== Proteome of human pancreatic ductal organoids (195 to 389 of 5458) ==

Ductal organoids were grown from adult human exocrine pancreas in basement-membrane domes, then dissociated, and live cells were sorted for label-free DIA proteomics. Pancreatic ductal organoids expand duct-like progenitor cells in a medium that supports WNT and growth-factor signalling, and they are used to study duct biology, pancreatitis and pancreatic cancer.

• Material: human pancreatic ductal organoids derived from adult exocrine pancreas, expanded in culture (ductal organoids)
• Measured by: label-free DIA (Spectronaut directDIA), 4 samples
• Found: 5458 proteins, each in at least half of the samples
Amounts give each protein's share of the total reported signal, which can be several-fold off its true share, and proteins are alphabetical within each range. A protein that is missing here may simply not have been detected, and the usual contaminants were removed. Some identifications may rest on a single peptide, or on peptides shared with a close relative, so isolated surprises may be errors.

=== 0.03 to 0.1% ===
gene	accession	description
AARS1	P49588	Alanine--tRNA ligase, cytoplasmic
ACAA1	P09110	3-ketoacyl-CoA thiolase, peroxisomal
ACLY	P53396	ATP-citrate synthase
ACTB	P60709	Actin, cytoplasmic 1
ACTR3	P61158	Actin-related protein 3
AK3	Q9UIJ7	GTP:AMP phosphotransferase AK3, mitochondrial
ANXA1	P04083	Annexin A1
ANXA11	P50995	Annexin A11
ANXA3	P12429	Annexin A3
ARCN1	P48444	Coatomer subunit delta
ARF4	P18085	ADP-ribosylation factor 4
ASPH	Q12797	Aspartyl/asparaginyl beta-hydroxylase
ATP1B1	P05026	Sodium/potassium-transporting ATPase subunit beta-1
ATP2A2	P16615	Sarcoplasmic/endoplasmic reticulum calcium ATPase 2
ATP5F1D	P30049	ATP synthase F(1) complex subunit delta, mitochondrial
ATP5MF	P56134	ATP synthase F(0) complex subunit f, mitochondrial
ATP5MK	Q96IX5	ATP synthase F(0) complex subunit k, mitochondrial
ATP5PD	O75947	ATP synthase peripheral stalk subunit d, mitochondrial
ATP5PO	P48047	ATP synthase peripheral stalk subunit OSCP, mitochondrial
BSG	P35613	Basigin
C1QBP	Q07021	Complement component 1 Q subcomponent-binding protein, mitochondrial
CA9	Q16790	Carbonic anhydrase 9
CALU	O43852	Calumenin
CAPN2	P17655	Calpain-2 catalytic subunit
CAPNS1	P04632	Calpain small subunit 1
CAPZB	P47756	F-actin-capping protein subunit beta
CAT	P04040	Catalase
CCT2	P78371	T-complex protein 1 subunit beta
CCT4	P50991	T-complex protein 1 subunit delta
CD59	P13987	CD59 glycoprotein
CEP44	Q9C0F1	Centrosomal protein of 44 kDa
CKAP4	Q07065	Cytoskeleton-associated protein 4
CKMT1A	P12532	Creatine kinase U-type, mitochondrial
CLDN18	P56856	Claudin-18
CMBL	Q96DG6	Carboxymethylenebutenolidase homolog
CMPK1	P30085	UMP-CMP kinase
CNDP2	Q96KP4	Cytosolic non-specific dipeptidase
CNTNAP4	Q9C0A0	Contactin-associated protein-like 4
COPA	P53621	Coatomer subunit alpha
COPB1	P53618	Coatomer subunit beta
COPB2	P35606	Coatomer subunit beta'
COPE	O14579	Coatomer subunit epsilon
COPG1	Q9Y678	Coatomer subunit gamma-1
COX4I1	P13073	Cytochrome c oxidase subunit 4 isoform 1, mitochondrial
COX5B	P10606	Cytochrome c oxidase subunit 5B, mitochondrial
CSTB	P04080	Cystatin-B
CTNNA1	P35221	Catenin alpha-1
CYP2S1	Q96SQ9	Cytochrome P450 2S1
CYSTM1	Q9H1C7	Cysteine-rich and transmembrane domain-containing protein 1
DARS1	P14868	Aspartate--tRNA ligase, cytoplasmic
DDOST	P39656	Dolichyl-diphosphooligosaccharide--protein glycosyltransferase 48 kDa subunit
DECR1	Q16698	2,4-dienoyl-CoA reductase [(3E)-enoyl-CoA-producing], mitochondrial
DHX9	Q08211	ATP-dependent RNA helicase A
DPYSL2	Q16555	Dihydropyrimidinase-related protein 2
DYNC1H1	Q14204	Cytoplasmic dynein 1 heavy chain 1
EFHD2	Q96C19	EF-hand domain-containing protein D2
EIF2S1	P05198	Eukaryotic translation initiation factor 2 subunit 1
EIF4G1	Q04637	Eukaryotic translation initiation factor 4 gamma 1
EIF4H	Q15056	Eukaryotic translation initiation factor 4H
EPB41L2	O43491	Band 4.1-like protein 2
ERP29	P30040	Endoplasmic reticulum resident protein 29
ERP44	Q9BS26	Endoplasmic reticulum resident protein 44
ETFA	P13804	Electron transfer flavoprotein subunit alpha, mitochondrial
FARSB	Q9NSD9	Phenylalanine--tRNA ligase beta subunit
FASN	P49327	Fatty acid synthase
FKBP2	P26885	Peptidyl-prolyl cis-trans isomerase FKBP2
FLNA	P21333	Filamin-A
FUBP1	Q96AE4	Far upstream element-binding protein 1
GALNT3	Q14435	Polypeptide N-acetylgalactosaminyltransferase 3
GDI2	P50395	Rab GDP dissociation inhibitor beta
GFPT1	Q06210	Glutamine--fructose-6-phosphate aminotransferase [isomerizing] 1
GLRX3	O76003	Glutaredoxin-3
GPI	P06744	Glucose-6-phosphate isomerase
GSTO1	P78417	Glutathione S-transferase omega-1
H1-4	P10412	Histone H1.4
HADHA	P40939	Trifunctional enzyme subunit alpha, mitochondrial
HIBADH	P31937	3-hydroxyisobutyrate dehydrogenase, mitochondrial
HNRNPC	P07910	Heterogeneous nuclear ribonucleoproteins C1/C2
HNRNPF	P52597	Heterogeneous nuclear ribonucleoprotein F
HNRNPUL2	Q1KMD3	Heterogeneous nuclear ribonucleoprotein U-like protein 2
HP1BP3	Q5SSJ5	Heterochromatin protein 1-binding protein 3
HSD17B12	Q53GQ0	Very-long-chain 3-oxoacyl-CoA reductase
HSD17B4	P51659	Peroxisomal multifunctional enzyme type 2
HSP90AA1	P07900	Heat shock protein HSP 90-alpha
HSPH1	Q92598	Heat shock protein 105 kDa
HYOU1	Q9Y4L1	Hypoxia up-regulated protein 1
IDH1	O75874	Isocitrate dehydrogenase [NADP] cytoplasmic
IMPDH2	P12268	Inosine-5'-monophosphate dehydrogenase 2
IQGAP1	P46940	Ras GTPase-activating-like protein IQGAP1
ITGA6	P23229	Integrin alpha-6
KHSRP	Q92945	Far upstream element-binding protein 2
LGALS4	P56470	Galectin-4
LIMA1	Q9UHB6	LIM domain and actin-binding protein 1
LMAN1	P49257	Protein ERGIC-53
LMO7	Q8WWI1	LIM domain only protein 7
LRBA	P50851	Lipopolysaccharide-responsive and beige-like anchor protein
LSS	P48449	Lanosterol synthase
MAL2	Q969L2	Protein MAL2
MAN2C1	Q9NTJ4	Alpha-mannosidase 2C1
MARCKS	P29966	Myristoylated alanine-rich C-kinase substrate
MGST2	Q99735	Microsomal glutathione S-transferase 2
MTHFD1	P11586	C-1-tetrahydrofolate synthase, cytoplasmic
NDUFA4	O00483	Cytochrome c oxidase subunit NDUFA4
NHERF1	O14745	Na(+)/H(+) exchange regulatory cofactor NHE-RF1
NIBAN2	Q96TA1	Protein Niban 2
OLA1	Q9NTK5	Obg-like ATPase 1
PA2G4	Q9UQ80	Proliferation-associated protein 2G4
PAICS	P22234	Bifunctional phosphoribosylaminoimidazole carboxylase/phosphoribosylaminoimidazole succinocarboxamide synthetase
PARP1	P09874	Poly [ADP-ribose] polymerase 1
PCBD1	P61457	Pterin-4-alpha-carbinolamine dehydratase
PCBP2	Q15366	Poly(rC)-binding protein 2
PCK2	Q16822	Phosphoenolpyruvate carboxykinase [GTP], mitochondrial
PDCD6IP	Q8WUM4	Programmed cell death 6-interacting protein
PDHA1	P08559	Pyruvate dehydrogenase E1 component subunit alpha, somatic form, mitochondrial
PDHB	P11177	Pyruvate dehydrogenase E1 component subunit beta, mitochondrial
PEBP1	P30086	Phosphatidylethanolamine-binding protein 1
PFKP	Q01813	ATP-dependent 6-phosphofructokinase, platelet type
PHB1	P35232	Prohibitin 1
PHB2	Q99623	Prohibitin-2
PLP2	Q04941	Proteolipid protein 2
PRDX4	Q13162	Peroxiredoxin-4
PRKDC	P78527	DNA-dependent protein kinase catalytic subunit
PSMA3	P25788	Proteasome subunit alpha type-3
PSMA5	P28066	Proteasome subunit alpha type-5
PTBP1	P26599	Polypyrimidine tract-binding protein 1
PTMA	P06454	Prothymosin alpha
RAB1A	P62820	Ras-related protein Rab-1A
RAB5C	P51148	Ras-related protein Rab-5C
RARS1	P54136	Arginine--tRNA ligase, cytoplasmic
RNH1	P13489	Ribonuclease inhibitor
RPL12	P30050	Large ribosomal subunit protein uL11
RPL15	P61313	Large ribosomal subunit protein eL15
RPL18A	Q02543	Large ribosomal subunit protein eL20
RPL23	P62829	Large ribosomal subunit protein uL14
RPL23A	P62750	Large ribosomal subunit protein uL23
RPL28	P46779	Large ribosomal subunit protein eL28
RPL31	P62899	Large ribosomal subunit protein eL31
RPL36	Q9Y3U8	Large ribosomal subunit protein eL36
RPL38	P63173	Large ribosomal subunit protein eL38
RPL7A	P62424	Large ribosomal subunit protein eL8
RPN2	P04844	Dolichyl-diphosphooligosaccharide--protein glycosyltransferase subunit 2
RPS11	P62280	Small ribosomal subunit protein uS17
RPS12	P25398	Small ribosomal subunit protein eS12
RPS13	P62277	Small ribosomal subunit protein uS15
RPS14	P62263	Small ribosomal subunit protein uS11
RPS15A	P62244	Small ribosomal subunit protein uS8
RPS17	P08708	Small ribosomal subunit protein eS17
RPS2	P15880	Small ribosomal subunit protein uS5
RPS20	P60866	Small ribosomal subunit protein uS10
RPS23	P62266	Small ribosomal subunit protein uS12
RPS24	P62847	Small ribosomal subunit protein eS24
RPS25	P62851	Small ribosomal subunit protein eS25
RPS27A	P62979	Ubiquitin-ribosomal protein eS31 fusion protein
RPS4X	P62701	Small ribosomal subunit protein eS4, X isoform
RPS5	P46782	Small ribosomal subunit protein uS7
RPS6	P62753	Small ribosomal subunit protein eS6
RPS9	P46781	Small ribosomal subunit protein uS4
SCP2	P22307	Sterol carrier protein 2
SDHB	P21912	Succinate dehydrogenase [ubiquinone] iron-sulfur subunit, mitochondrial
SEC61B	P60468	Protein transport protein Sec61 subunit beta
SELENBP1	Q13228	Methanethiol oxidase
SERBP1	Q8NC51	SERPINE1 mRNA-binding protein 1
SHMT2	P34897	Serine hydroxymethyltransferase, mitochondrial
SLC25A24	Q6NUK1	Mitochondrial adenyl nucleotide antiporter SLC25A24
SLC25A3	Q00325	Solute carrier family 25 member 3
SLC25A5	P05141	ADP/ATP translocase 2
SND1	Q7KZF4	Staphylococcal nuclease domain-containing protein 1
SNRPD2	P62316	Small nuclear ribonucleoprotein Sm D2
SOD1	P00441	Superoxide dismutase [Cu-Zn]
SPTBN1	Q01082	Spectrin beta chain, non-erythrocytic 1
SSR1	P43307	Translocon-associated protein subunit alpha
SSR4	P51571	Translocon-associated protein subunit delta
STOML2	Q9UJZ1	Stomatin-like protein 2, mitochondrial
STT3A	P46977	Dolichyl-diphosphooligosaccharide--protein glycosyltransferase subunit STT3A
SUB1	P53999	Activated RNA polymerase II transcriptional coactivator p15
SYNGR2	O43760	Synaptogyrin-2
TMED9	Q9BVK6	Transmembrane emp24 domain-containing protein 9
TMSB10	P63313	Thymosin beta-10
TMSB4X	P62328	Thymosin beta-4
TSSK4	Q6SA08	Testis-specific serine/threonine-protein kinase 4
TTC29	Q8NA56	Tetratricopeptide repeat protein 29
TUBB4B	P68371	Tubulin beta-4B chain
UQCR11	O14957	Cytochrome b-c1 complex subunit 10
UQCRB	P14927	Cytochrome b-c1 complex subunit 7
UQCRC1	P31930	Cytochrome b-c1 complex subunit 1, mitochondrial
UQCRC2	P22695	Cytochrome b-c1 complex subunit 2, mitochondrial
VARS1	P26640	Valine--tRNA ligase
VAT1	Q99536	Synaptic vesicle membrane protein VAT-1 homolog
WDR1	O75083	WD repeat-containing protein 1
XRCC6	P12956	X-ray repair cross-complementing protein 6
YARS1	P54577	Tyrosine--tRNA ligase, cytoplasmic
YBX1	P67809	Y-box-binding protein 1
YWHAH	Q04917	14-3-3 protein eta
YWHAQ	P27348	14-3-3 protein theta
ZNRD2	O60232	Protein ZNRD2